## CD55 molecule (Cromer blood group) (Cd55) in Rattus norvegicus [A0A8I5XWT0]

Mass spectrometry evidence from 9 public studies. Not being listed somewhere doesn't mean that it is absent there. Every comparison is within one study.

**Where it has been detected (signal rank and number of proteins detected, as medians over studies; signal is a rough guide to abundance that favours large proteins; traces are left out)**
- blood [rank 250 of 1400 (1 study)]
- urine [rank 320 of 1900 (1 study)]
- prostate [rank 600 of 3900 (1 study)]
- bronchoalveolar lavage fluid [rank 620 of 1100 (1 study)]
- glomerulus [rank 2200 of 6200 (1 study)]
- testis [rank 2600 of 4400 (2 studies, 2000 to 3200)]

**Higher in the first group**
- membrane-enriched fraction of rat L6 myoblast cell line differentiated into myotubes; 7-day myotubes vs undifferentiated myoblasts: 1.7× (n=3)

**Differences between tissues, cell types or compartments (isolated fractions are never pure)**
- Rattus norvegicus INS-1E cells; nucleus vs total lysate: 4.5× higher (n=3)
- Rattus norvegicus; tubules vs glomeruli, after ex vivo perifusion: 110× lower (n=3)